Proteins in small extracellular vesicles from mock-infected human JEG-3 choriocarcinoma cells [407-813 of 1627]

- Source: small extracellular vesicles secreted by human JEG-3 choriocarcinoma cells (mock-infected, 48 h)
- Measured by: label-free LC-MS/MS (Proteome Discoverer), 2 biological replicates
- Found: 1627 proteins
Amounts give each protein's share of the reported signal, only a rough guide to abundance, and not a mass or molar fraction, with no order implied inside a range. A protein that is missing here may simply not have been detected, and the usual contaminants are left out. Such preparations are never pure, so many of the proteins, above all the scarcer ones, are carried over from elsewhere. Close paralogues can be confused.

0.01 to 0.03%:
A1BG (Alpha-1B-glycoprotein): known location: secreted; ACOT7 (Cytosolic acyl coenzyme A thioester hydrolase): known location: cytoplasm and cytosol; ACTL6A (Actin-like protein 6A): known location: nucleus; ACTR2 (Actin-related protein 2): known location: cytoplasm and cytoskeleton; ADAM10 (Disintegrin and metalloproteinase domain-containing protein 10): known location: cell membrane and Golgi; ADH5 (Alcohol dehydrogenase class-3): known location: cytoplasm; ADK (Adenosine kinase): known location: nucleus and cytoplasm; ADSS2 (Adenylosuccinate synthetase isozyme 2): known location: cytoplasm and mitochondrion; AFM (Afamin): known location: secreted; AGER (Advanced glycosylation end product-specific receptor); AGL (Glycogen debranching enzyme): known location: cytoplasm.
AHSA1 (Activator of 90 kDa heat shock protein ATPase homolog 1): known location: cytoplasm and cytosol; AIF1L (Allograft inflammatory factor 1-like): known location: cytoplasm and cytoskeleton; AK2 (Adenylate kinase 2, mitochondrial): known location: mitochondrion; ALAD (Delta-aminolevulinic acid dehydratase): known location: cytoplasm and cytosol; ALPG (Alkaline phosphatase, germ cell type): known location: cell membrane; ALYREF (THO complex subunit 4); ANP32A (Acidic leucine-rich nuclear phosphoprotein 32 family member A): known location: nucleus and cytoplasm; ANXA1 (Annexin A1): known location: nucleus and cytoplasm; ANXA5 (Annexin A5); AOC3 (Amine oxidase [copper-containing] 3): known location: cell membrane; AP2A1 (AP-2 complex subunit alpha-1): known location: cell membrane and membrane.
AP2B1 (AP-2 complex subunit beta): known location: cell membrane and membrane; APRT (Adenine phosphoribosyltransferase): known location: cytoplasm; ARCN1 (Coatomer subunit delta): known location: cytoplasm and Golgi; ARHGAP1 (Rho GTPase-activating protein 1): known location: cytoplasm; ARHGAP18 (Rho GTPase-activating protein 18): known location: cytoplasm; ARID3A (AT-rich interactive domain-containing protein 3A): known location: nucleus and cytoplasm; ARPC4 (Actin-related protein 2/3 complex subunit 4): known location: cytoplasm and cytoskeleton; ATP1A1 (Sodium/potassium-transporting ATPase subunit alpha-1): known location: cell membrane and basolateral cell membrane; ATP6V1A (V-type proton ATPase catalytic subunit A): known location: cytoplasm and cytosol; ATP6V1B2 (V-type proton ATPase subunit B, brain isoform): known location: apical cell membrane and melanosome; B3GAT3 (Galactosylgalactosylxylosylprotein 3-beta-glucuronosyltransferase).
B4E1Z4 (C3/C5 convertase); B4GAT1 (Beta-1,4-glucuronyltransferase 1): known location: Golgi; BAG3 (BAG family molecular chaperone regulator 3): known location: nucleus and cytoplasm; BUB3 (Mitotic checkpoint protein BUB3): known location: nucleus and chromosome; BZW2 (eIF5-mimic protein 1): known location: cytoplasm; CAB39 (Calcium-binding protein 39): known location: cytoplasm; CALD1 (Caldesmon); CALU (Calumenin): known location: endoplasmic reticulum and Golgi; CAPZB (F-actin-capping protein subunit beta); CARHSP1 (Calcium-regulated heat-stable protein 1): known location: cytoplasm and p-body; CARS1 (Cysteinyl-tRNA synthetase).
CBS (Cystathionine beta-synthase): known location: cytoplasm and nucleus; CDC37 (Hsp90 co-chaperone Cdc37): known location: cytoplasm; CDC42 (Cell division control protein 42 homolog): known location: cell membrane and cytoplasm; CDK2 (Cyclin-dependent kinase 2): known location: cytoplasm and cytoskeleton; CEMIP2 (Cell surface hyaluronidase CEMIP2): known location: cell membrane; CFH (Complement factor H); CHID1 (Chitinase domain-containing protein 1): known location: secreted and lysosome; CHORDC1 (Cysteine and histidine-rich domain-containing protein 1); CLIP1 (CAP-Gly domain-containing linker protein 1): known location: cytoplasm and cytoskeleton; COL1A1 (Collagen alpha-1(I) chain): known location: secreted and extracellular space; COPA (Coatomer subunit alpha): known location: cytoplasm and Golgi.
COPB2 (Coatomer subunit beta'); COPG1 (Coatomer subunit gamma-1): known location: cytoplasm and Golgi; COPS4 (COP9 signalosome complex subunit 4); COPS7B (COP9 signalosome complex subunit 7b): known location: cytoplasm and nucleus; CREG1 (Protein CREG1): known location: secreted; CSDE1 (Cold shock domain-containing protein E1): known location: cytoplasm and stress granule; CSF2RA (Granulocyte-macrophage colony-stimulating factor receptor subunit alpha): known location: cell membrane and secreted; CST3 (Cystatin-C): known location: secreted; CTH (Cystathionine gamma-lyase): known location: cytoplasm; CTNNB1 (Catenin beta-1); CTSZ (Cathepsin Z): known location: lysosome.
CTTN (Src substrate cortactin): known location: cytoplasm and cytoskeleton; CUL2 (Cullin-2): known location: nucleus; CUL4B (Cullin-4B); DARS1 (Aspartate--tRNA ligase, cytoplasmic): known location: cytoplasm and cytosol; DCTN1 (Dynactin subunit 1); DCTN2 (Dynactin subunit 2); DDX1 (ATP-dependent RNA helicase DDX1); DDX5 (DEAD box protein 5); DNAJC3 (DnaJ homolog subfamily C member 3): known location: endoplasmic reticulum; DNASE2 (Deoxyribonuclease-2-alpha): known location: lysosome; DSP (Desmoplakin): known location: cell junction and desmosome.
EFHD2 (EF-hand domain-containing protein D2): known location: membrane raft; EFTUD2 (116 kDa U5 small nuclear ribonucleoprotein component): known location: nucleus; EHD1 (EH domain-containing protein 1); EIF2A (Eukaryotic translation initiation factor 2A); EIF2S3 (Eukaryotic translation initiation factor 2 subunit 3): known location: cytoplasm and cytosol; EIF3A (Eukaryotic translation initiation factor 3 subunit A): known location: cytoplasm; EIF3CL (Eukaryotic translation initiation factor 3 subunit C-like protein): known location: cytoplasm; EIF3E (Eukaryotic translation initiation factor 3 subunit E); EIF3G (Eukaryotic translation initiation factor 3 subunit G): known location: cytoplasm and nucleus; EIF3L (Eukaryotic translation initiation factor 3 subunit L): known location: cytoplasm; EIF4H (Eukaryotic translation initiation factor 4H).
EIF5B (Eukaryotic translation initiation factor 5B): known location: cytoplasm; EIF6 (Eukaryotic translation initiation factor 6): known location: cytoplasm and nucleus; ELAVL1 (ELAV-like protein 1): known location: cytoplasm and nucleus; EMILIN2 (EMILIN-2): known location: secreted and extracellular space; EPHB4 (Receptor protein-tyrosine kinase); EPRS1 (Bifunctional glutamate/proline--tRNA ligase): known location: cytoplasm and cytosol; EPS8L2 (Epidermal growth factor receptor kinase substrate 8-like protein 2); EWSR1 (RNA-binding protein EWS); F11R (Junctional adhesion molecule A): known location: cell junction and tight junction; F8W031 (DUF3456 domain-containing protein); FABP5 (Fatty acid-binding protein 5): known location: cytoplasm and nucleus.
FARSB (Phenylalanine--tRNA ligase beta subunit): known location: cytoplasm; FBXL18 (F-box/LRR-repeat protein 18); FEN1 (Flap endonuclease 1): known location: nucleus and nucleolus; FH (Fumarate hydratase, mitochondrial): known location: mitochondrion and cytoplasm; FKBP3 (Peptidyl-prolyl cis-trans isomerase FKBP3): known location: nucleus; FOLR1 (Folate receptor alpha): known location: cell membrane and apical cell membrane; FST (Follistatin): known location: secreted and nucleus; FUCA2 (Plasma alpha-L-fucosidase): known location: secreted; G6PD (Glucose-6-phosphate 1-dehydrogenase): known location: cytoplasm and cytosol; GAA (Lysosomal alpha-glucosidase): known location: lysosome; GALNS (N-acetylgalactosamine-6-sulfatase): known location: lysosome.
GAPVD1 (GTPase-activating protein and VPS9 domain-containing protein 1): known location: membrane and endosome; GART (Trifunctional purine biosynthetic protein adenosine-3); GBE1 (1,4-alpha-glucan-branching enzyme); GCN1 (Stalled ribosome sensor GCN1): known location: cytoplasm; GFPT1 (Glutamine--fructose-6-phosphate transaminase (isomerizing)); GLB1 (Beta-galactosidase): known location: lysosome and cytoplasm; GLO1 (Lactoylglutathione lyase); GMPPB (Mannose-1-phosphate guanylyltransferase catalytic subunit beta): known location: cytoplasm; GMPS (GMP synthase [glutamine-hydrolyzing]): known location: cytoplasm and cytosol; GNB1 (Guanine nucleotide-binding protein G(I)/G(S)/G(T) subunit beta-1); GNPDA1 (Glucosamine-6-phosphate deaminase 1): known location: cytoplasm.
GNS (N-acetylglucosamine-6-sulfatase): known location: lysosome; GOLM1 (Golgi membrane protein 1): known location: Golgi; GRB2 (Growth factor receptor-bound protein 2): known location: nucleus and cytoplasm; GSS (Glutathione synthetase); GSTP1 (Glutathione S-transferase P): known location: cytoplasm and mitochondrion; GTF3C4 (General transcription factor 3C polypeptide 4): known location: nucleus; H0YHG0 (DnaJ homolog subfamily C member 14); HEXA (Beta-hexosaminidase subunit alpha): known location: lysosome; HGFAC (Hepatocyte growth factor activator); HK1 (Hexokinase-1): known location: mitochondrion and cytoplasm; HLA-C (HLA class I histocompatibility antigen, C alpha chain): known location: cell membrane and endoplasmic reticulum.
HMGA1 (High mobility group protein HMG-I/HMG-Y): known location: nucleus and chromosome; HMGB2 (High mobility group protein B2): known location: nucleus and chromosome; HMGB3 (High mobility group protein B3): known location: nucleus and chromosome; HNRNPA0 (Heterogeneous nuclear ribonucleoprotein A0): known location: nucleus; HNRNPA3 (Heterogeneous nuclear ribonucleoprotein A3): known location: nucleus; HNRNPH1 (Heterogeneous nuclear ribonucleoprotein H); HNRNPL (Heterogeneous nuclear ribonucleoprotein L): known location: nucleus and nucleoplasm; HPRT1 (Hypoxanthine-guanine phosphoribosyltransferase): known location: cytoplasm; HSD17B1 (17-beta-hydroxysteroid dehydrogenase type 1): known location: cytoplasm; HSPD1 (60 kDa heat shock protein, mitochondrial): known location: mitochondrion; HSPE1 (10 kDa heat shock protein, mitochondrial): known location: mitochondrion.
HTRA4 (Serine protease HTRA4): known location: secreted; IARS1 (Isoleucyl-tRNA synthetase); IGF2 (Insulin-like growth factor 2): known location: secreted; IGF2BP1 (Insulin-like growth factor 2 mRNA-binding protein 1): known location: nucleus and cytoplasm; IPO9 (Importin-9): known location: cytoplasm and nucleus; ITIH5 (Inter-alpha-trypsin inhibitor heavy chain H5): known location: secreted; KARS1 (Lysine--tRNA ligase): known location: cytoplasm and cytosol; KHDRBS1 (KH domain-containing, RNA-binding, signal transduction-associated protein 1): known location: nucleus and cytoplasm; KHSRP (Far upstream element-binding protein 2): known location: nucleus and cytoplasm; LAIR2 (Leukocyte-associated immunoglobulin-like receptor 2); LAMB2 (Laminin subunit beta-2): known location: secreted and extracellular space.
LARS1 (Leucyl-tRNA synthetase); LDHA (L-lactate dehydrogenase A chain): known location: cytoplasm; LDLR (Low-density lipoprotein receptor); LIPA (Lysosomal acid lipase/cholesteryl ester hydrolase); LSM2 (U6 snRNA-associated Sm-like protein LSm2): known location: nucleus; MAGOH (Protein mago nashi homolog): known location: nucleus and cytoplasm; MANF (Mesencephalic astrocyte-derived neurotrophic factor): known location: secreted and endoplasmic reticulum; MATR3 (Matrin-3); MCM6 (DNA replication licensing factor MCM6): known location: nucleus and chromosome; MDK (Midkine): known location: secreted; MFAP5 (Microfibrillar-associated protein 5).
MGAT4A (Alpha-1,3-mannosyl-glycoprotein 4-beta-N-acetylglucosaminyltransferase A): known location: Golgi and secreted; MMP14 (Matrix metalloproteinase-14): known location: cell membrane and melanosome; MORF4L2 (Mortality factor 4-like protein 2): known location: nucleus; MTHFD1 (C-1-tetrahydrofolate synthase, cytoplasmic); MTREX (Exosome RNA helicase MTR4): known location: nucleus and nucleoplasm; MVP (Major vault protein): known location: cytoplasm and nucleus; MYH14 (Myosin-14); MYL12B (Myosin regulatory light chain 12B); NAGK (N-acetyl-D-glucosamine kinase); NANS (N-acetylneuraminate-9-phosphate synthase); NAP1L1 (Nucleosome assembly protein 1-like 1).
NHERF1 (Na(+)/H(+) exchange regulatory cofactor NHE-RF1): known location: cytoplasm and apical cell membrane; NONO (Non-POU domain-containing octamer-binding protein); NUCB2 (Nucleobindin-2): known location: Golgi and membrane; NUDC (Nuclear migration protein nudC): known location: cytoplasm and cytoskeleton; NUDT21 (Cleavage and polyadenylation specificity factor subunit 5): known location: nucleus and cytoplasm; NUDT5 (ADP-sugar pyrophosphatase); NUTF2 (Nuclear transport factor 2): known location: cytoplasm and cytosol; OLA1 (Obg-like ATPase 1): known location: cytoplasm and nucleus; OS9 (Protein OS-9): known location: endoplasmic reticulum; OSTF1 (Osteoclast-stimulating factor 1): known location: cytoplasm; PABPC4 (Polyadenylate-binding protein 4): known location: cytoplasm.
PAFAH1B1 (Platelet-activating factor acetylhydrolase IB subunit beta): known location: cytoplasm and cytoskeleton; PAK1 (Serine/threonine-protein kinase PAK 1): known location: cytoplasm and cell junction; PCDHA12 (Protocadherin alpha-12): known location: cell membrane; PDLIM1 (PDZ and LIM domain protein 1): known location: cytoplasm and cytoskeleton; PEDS1-UBE2V1 (HCG2044781); PFKL (ATP-dependent 6-phosphofructokinase, liver type): known location: cytoplasm; PFN1 (Profilin-1): known location: cytoplasm and cytoskeleton; PGM2 (Phosphopentomutase): known location: cytoplasm and cytosol; PGM3 (Phosphoacetylglucosamine mutase); PLAA (Phospholipase A-2-activating protein): known location: nucleus and cytoplasm; PLOD2 (Procollagen-lysine 5-dioxygenase).
PPIC (Peptidyl-prolyl cis-trans isomerase C): known location: cytoplasm; PPM1B (Protein phosphatase 1B): known location: cytoplasm and cytosol; PPP1CA (Serine/threonine-protein phosphatase PP1-alpha catalytic subunit): known location: cytoplasm and nucleus; PPP5C (Serine/threonine-protein phosphatase); PRDX4 (Peroxiredoxin-4): known location: cytoplasm and endoplasmic reticulum; PRMT5 (Protein arginine N-methyltransferase 5): known location: cytoplasm and nucleus; PRPF8 (Pre-mRNA-processing-splicing factor 8): known location: nucleus; PRSS22 (Brain-specific serine protease 4): known location: secreted; PRSS8 (Prostasin): known location: cell membrane and secreted; PSMA1 (Proteasome subunit alpha type-1): known location: cytoplasm and nucleus; PSMA3 (Proteasome subunit alpha type-3): known location: cytoplasm and nucleus.
PSMA5 (Proteasome subunit alpha type-5): known location: cytoplasm and nucleus; PSMB2 (Proteasome subunit beta type-2): known location: cytoplasm and nucleus; PSMB3 (Proteasome subunit beta type-3): known location: cytoplasm and nucleus; PSMB4 (Proteasome subunit beta type-4): known location: cytoplasm and nucleus; PSMB6 (Proteasome subunit beta type-6): known location: cytoplasm and nucleus; PSMC2 (26S proteasome regulatory subunit 7): known location: cytoplasm; PSMC3 (26S proteasome regulatory subunit 6A): known location: cytoplasm and nucleus; PSMD11 (26S proteasome non-ATPase regulatory subunit 11): known location: nucleus and cytoplasm; PSMD12 (26S proteasome non-ATPase regulatory subunit 12); PSMD2 (26S proteasome non-ATPase regulatory subunit 2); PSMD4 (26S proteasome non-ATPase regulatory subunit 4).
PSMD6 (26S proteasome non-ATPase regulatory subunit 6); PSME1 (Proteasome activator complex subunit 1); PSME2 (Proteasome activator complex subunit 2); PSME3 (Proteasome activator complex subunit 3); PTGES3 (Prostaglandin E synthase 3); PTN (Pleiotrophin): known location: secreted; PTPRU (Receptor-type tyrosine-protein phosphatase U): known location: cell junction and cell membrane; PUF60 (60 kDa poly(U)-binding-splicing factor); PYGL (Glycogen phosphorylase, liver form): known location: cytoplasm and cytosol; QARS1 (Glutamine--tRNA ligase): known location: cytoplasm and cytosol; QSOX2 (Sulfhydryl oxidase 2): known location: membrane and secreted.
RAB1B (Ras-related protein Rab-1B): known location: cytoplasm and membrane; RAB7A (Ras-related protein Rab-7a): known location: cytoplasmic vesicle and phagosome membrane; RAC1 (Ras-related C3 botulinum toxin substrate 1): known location: cell membrane and melanosome; RAD23B (UV excision repair protein RAD23 homolog B): known location: nucleus and cytoplasm; RANBP1 (Ran-specific GTPase-activating protein); RANGAP1 (Ran GTPase-activating protein 1): known location: cytoplasm and nucleus; RAP1B (Ras-related protein Rap-1b): known location: cell membrane and cytoplasm; REXO2 (Oligoribonuclease, mitochondrial); RNH1 (Ribonuclease inhibitor): known location: cytoplasm and nucleus; RPL11 (60S ribosomal protein L11); RPL30 (60S ribosomal protein L30).
RPL5 (60S ribosomal protein L5); RPS11 (Small ribosomal subunit protein uS17): known location: cytoplasm and nucleus; RPS14 (40S ribosomal protein S14); RPS16 (40S ribosomal protein S16); RPS2 (Small ribosomal subunit protein uS5): known location: cytoplasm and nucleus; RPS20 (Small ribosomal subunit protein uS10): known location: cytoplasm; RPS4X (Small ribosomal subunit protein eS4, X isoform): known location: cytoplasm and nucleus; RPS8 (Small ribosomal subunit protein eS8): known location: cytoplasm and membrane; RPS9 (Small ribosomal subunit protein uS4): known location: cytoplasm and nucleus; RRBP1 (Ribosome-binding protein 1): known location: endoplasmic reticulum; RRM1 (Ribonucleoside-diphosphate reductase large subunit): known location: cytoplasm.
RRM2 (Ribonucleoside-diphosphate reductase subunit M2): known location: cytoplasm and nucleus; RSU1 (Ras suppressor protein 1); RTCB (RNA-splicing ligase RtcB homolog): known location: nucleus and cytoplasm; RTRAF (RNA transcription, translation and transport factor protein): known location: nucleus and cytoplasm; RUVBL1 (RuvB-like 1): known location: nucleus and nucleoplasm; SAE1 (SUMO-activating enzyme subunit 1): known location: nucleus; SBDS (Ribosome maturation protein SBDS): known location: cytoplasm and nucleus; SDCBP (Syndecan binding protein (Syntenin), isoform CRA_a); SDF4 (45 kDa calcium-binding protein); SEC13 (Protein SEC13 homolog): known location: cytoplasmic vesicle and copii-coated vesicle membrane; SEC23B (Protein transport protein Sec23B): known location: cytoplasmic vesicle and copii-coated vesicle membrane.
SEC24C (Protein transport protein Sec24C); SEC31A (Protein transport protein Sec31A); SEMA6A (Sema domain, transmembrane domain (TM), and cytoplasmic domain, (Semaphorin) 6A, isoform CRA_d); SEPTIN11 (Septin); SEPTIN7 (Septin-7): known location: cytoplasm and chromosome; SEPTIN9 (Septin-9): known location: cytoplasm and cytoskeleton; SERPINB1 (Leukocyte elastase inhibitor): known location: secreted and cytoplasm; SERPINE1 (Plasminogen activator inhibitor 1): known location: secreted; SERPINH1 (Serpin H1): known location: endoplasmic reticulum; SF1 (Splicing factor 1): known location: nucleus; SF3A1 (Splicing factor 3A subunit 1): known location: nucleus.
SF3B1 (Splicing factor 3B subunit 1): known location: nucleus; SF3B3 (Splicing factor 3B subunit 3): known location: nucleus; SF3B4 (Splicing factor 3B subunit 4): known location: nucleus; SNRNP200 (U5 small nuclear ribonucleoprotein 200 kDa helicase): known location: nucleus; SNRPD3 (Small nuclear ribonucleoprotein Sm D3): known location: cytoplasm and cytosol; SNX6 (Sorting nexin-6): known location: early endosome and early endosome membrane; SORT1 (Sortilin): known location: Golgi and endosome membrane; SPAG9 (C-Jun-amino-terminal kinase-interacting protein 4): known location: cytoplasm and perinuclear region; SPARC (SPARC): known location: secreted and extracellular space; SPTAN1 (Spectrin alpha chain, non-erythrocytic 1): known location: cytoplasm and cytoskeleton; SRRM2 (Serine/arginine repetitive matrix protein 2): known location: nucleus.
SRSF1 (Serine/arginine-rich splicing factor 1); SSB (Lupus La protein): known location: nucleus; STMN1 (Stathmin): known location: cytoplasm and cytoskeleton; STRAP (Serine-threonine kinase receptor-associated protein): known location: cytoplasm and nucleus; SUB1 (Activated RNA polymerase II transcriptional coactivator p15): known location: nucleus; SUGT1 (Protein SGT1 homolog): known location: cytoplasm and nucleus; SWAP70 (Switch-associated protein 70): known location: cytoplasm and cell membrane; TFG (Protein TFG): known location: endoplasmic reticulum; TGOLN2 (Trans-Golgi network integral membrane protein 2): known location: cell membrane and Golgi; THBS4 (Thrombospondin-4): known location: endoplasmic reticulum and sarcoplasmic reticulum; TLE3 (Transducin-like enhancer protein 3).
TPM3 (Tropomyosin alpha-3 chain); TPP2 (Tripeptidyl-peptidase 2); TPT1 (Translationally-controlled tumor protein); TRIP10 (Cdc42-interacting protein 4): known location: cytoplasm and cytoskeleton; TUBB3 (Tubulin beta-3 chain): known location: cytoplasm and cytoskeleton; TUBB4A (Tubulin beta-4A chain): known location: cytoplasm and cytoskeleton; UBE2D3 (Ubiquitin-conjugating enzyme E2 D3); UBE2I (SUMO-conjugating enzyme UBC9): known location: nucleus and cytoplasm; UBE2N (Ubiquitin-conjugating enzyme E2 N): known location: nucleus and cytoplasm; UBR4 (E3 ubiquitin-protein ligase UBR4): known location: cytoplasm and cytoskeleton; UGGT1 (UDP-glucose:glycoprotein glucosyltransferase 1): known location: endoplasmic reticulum.
USO1 (General vesicular transport factor p115): known location: cytoplasm and cytosol; USP15 (Ubiquitin carboxyl-terminal hydrolase 15): known location: cytoplasm and nucleus; VAPA (Vesicle-associated membrane protein-associated protein A): known location: endoplasmic reticulum and cell membrane; VASN (Vasorin): known location: membrane and secreted; VPS26A (Vacuolar protein sorting-associated protein 26A): known location: cytoplasm and endosome membrane; WARS1 (Tryptophan--tRNA ligase, cytoplasmic): known location: cytoplasm; WDR12 (Ribosome biogenesis protein WDR12): known location: nucleus and nucleolus; XPOT (Exportin-T): known location: nucleus and cytoplasm; YBX1 (Y-box-binding protein 1): known location: cytoplasm and nucleus.

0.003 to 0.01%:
ACAT2 (Acetyl-CoA acetyltransferase, cytosolic): known location: cytoplasm and cytosol; ADAM15 (Disintegrin and metalloproteinase domain-containing protein 15): known location: endomembrane system and cell junction; ADAMTS1 (A disintegrin and metalloproteinase with thrombospondin motifs 1): known location: secreted and extracellular space; AGFG1 (Arf-GAP domain and FG repeat-containing protein 1): known location: nucleus and cytoplasmic vesicle; ANP32E (Acidic leucine-rich nuclear phosphoprotein 32 family member E): known location: cytoplasm and nucleus; AP1B1 (AP-1 complex subunit beta-1): known location: Golgi and cytoplasmic vesicle; APEH (Acylamino-acid-releasing enzyme): known location: cytoplasm; ATP2B4 (Plasma membrane calcium-transporting ATPase 4): known location: cell membrane and cell projection; ATXN10 (Ataxin-10): known location: cytoplasm and perinuclear region; BZW1 (eIF5-mimic protein 2); CAPN1 (Calpain-1 catalytic subunit): known location: cytoplasm and cell membrane; CD81 (Tetraspanin); CEP85 (Centrosomal protein of 85 kDa): known location: cytoplasm and cytoskeleton; CIAPIN1 (Anamorsin); CLASP1 (CLIP-associating protein 1): known location: cytoplasm and cytoskeleton; CNN3 (Calponin-3); COL6A1 (Collagen alpha-1(VI) chain): known location: secreted and extracellular space; COPB1 (Coatomer subunit beta): known location: cytoplasm and Golgi; CRIM1 (Cysteine-rich motor neuron 1 protein): known location: secreted and cell membrane; CRISPLD2 (Cysteine-rich secretory protein LCCL domain-containing 2); CSF1R (Receptor protein-tyrosine kinase); CUL1 (Cullin-1); DDX3X (ATP-dependent RNA helicase DDX3X): known location: cell membrane and nucleus; DHX15 (ATP-dependent RNA helicase DHX15): known location: nucleus and nucleolus.
DNAJC9 (DnaJ homolog subfamily C member 9): known location: nucleus and cytoplasm; ECPAS (Proteasome adapter and scaffold protein ECM29); EFEMP1 (EGF-containing fibulin-like extracellular matrix protein 1): known location: secreted and extracellular space; EIF2S2 (Eukaryotic translation initiation factor 2 subunit 2): known location: cytoplasm and cytosol; EIF3F (Eukaryotic translation initiation factor 3 subunit F): known location: cytoplasm; EIF3J (Eukaryotic translation initiation factor 3 subunit J): known location: cytoplasm; EIF4B (Eukaryotic translation initiation factor 4B); EIF4E (Eukaryotic translation initiation factor 4E); EIF4G2 (Eukaryotic translation initiation factor 4 gamma 2); EIF5 (Eukaryotic translation initiation factor 5): known location: cytoplasm; EPS8L1 (Epidermal growth factor receptor kinase substrate 8-like protein 1); GPC4 (Glypican-4): known location: cell membrane and secreted; GPS1 (COP9 signalosome complex subunit 1): known location: cytoplasm and nucleus; GRHPR (Glyoxylate reductase/hydroxypyruvate reductase); GSR (Glutathione reductase, mitochondrial): known location: mitochondrion and cytoplasm; H3-7 (Histone H3-7): known location: nucleus and chromosome; H3C1 (Histone H3.1): known location: nucleus and chromosome; HEXIM1 (Protein HEXIM1): known location: nucleus and cytoplasm; HNRNPM (Heterogeneous nuclear ribonucleoprotein M); HSPA9 (75 kDa glucose-regulated protein); HUWE1 (E3 ubiquitin-protein ligase HUWE1): known location: cytoplasm and nucleus; IL6ST (Interleukin-6 receptor subunit beta): known location: cell membrane and secreted; KIF5B (Kinesin-1 heavy chain): known location: cytoplasm and cytoskeleton; KTN1 (Kinectin): known location: endoplasmic reticulum.
LAMP1 (Lysosome-associated membrane glycoprotein 1): known location: lysosome and endosome membrane; LMNB2 (Lamin-B2): known location: nucleus; LRRC47 (Leucine-rich repeat-containing protein 47); MAP4 (Microtubule-associated protein 4): known location: cytoplasm and cytoskeleton; MARS1 (Methionine--tRNA ligase, cytoplasmic): known location: cytoplasm and cytosol; MAT2A (S-adenosylmethionine synthase isoform type-2); MCM4 (DNA replication licensing factor MCM4); MIF (Macrophage migration inhibitory factor): known location: secreted and cytoplasm; MMP19 (Matrix metalloproteinase-19): known location: secreted and extracellular space; NSFL1C (NSFL1 cofactor p47): known location: nucleus and Golgi; NUP50 (Nuclear pore complex protein Nup50): known location: nucleus and nuclear pore complex; PACSIN2 (Protein kinase C and casein kinase substrate in neurons protein 2): known location: cytoplasm and cytoskeleton; PITPNB (Phosphatidylinositol transfer protein beta isoform): known location: Golgi and endoplasmic reticulum; POSTN (Periostin): known location: Golgi and secreted; PPP2CA (Serine/threonine-protein phosphatase 2A catalytic subunit alpha isoform): known location: cytoplasm and nucleus; PSMD13 (26S proteasome non-ATPase regulatory subunit 13); PTMA (Prothymosin alpha); RAB11B (Ras-related protein Rab-11B): known location: recycling endosome membrane and cytoplasmic vesicle; RAP1A (Ras-related protein Rap-1A): known location: cell membrane and cytoplasm; RPA1 (Replication protein A 70 kDa DNA-binding subunit): known location: nucleus and pml body; RPRD1B (Regulation of nuclear pre-mRNA domain-containing protein 1B): known location: nucleus; RPS26 (Small ribosomal subunit protein eS26): known location: cytoplasm and cytosol; RPS5 (40S ribosomal protein S5); RPS6 (Small ribosomal subunit protein eS6): known location: cytoplasm and nucleus.
SCFD1 (Sec1 family domain-containing protein 1); SEPHS1 (Selenide, water dikinase 1): known location: cell membrane and nucleus; SETD3 (Actin-histidine N-methyltransferase): known location: cytoplasm and nucleus; SNX5 (Sorting nexin-5): known location: endosome and early endosome; SPTBN1 (Spectrin beta chain, non-erythrocytic 1): known location: cytoplasm and cytoskeleton; SRSF7 (Serine/arginine-rich splicing factor 7): known location: nucleus and cytoplasm; STARD10 (START domain-containing protein 10); TCERG1 (Transcription elongation regulator 1); TJP2 (Tight junction protein 2): known location: cell junction and adherens junction; TMPO (Lamina-associated polypeptide 2, isoform alpha): known location: nucleus and chromosome; TNPO3 (Transportin-3); TSN (Translin): known location: cytoplasm and nucleus; TXN (Thioredoxin): known location: nucleus and cytoplasm; UBE2B (Ubiquitin-conjugating enzyme E2 B): known location: cell membrane and nucleus; UBE2K (Ubiquitin-conjugating enzyme E2 K): known location: cytoplasm; USP5 (Ubiquitin carboxyl-terminal hydrolase 5): known location: cytoplasm and stress granule; XPNPEP1 (Xaa-Pro aminopeptidase 1): known location: cytoplasm and cytosol; YARS1 (Tyrosine--tRNA ligase, cytoplasmic): known location: cytoplasm and nucleus.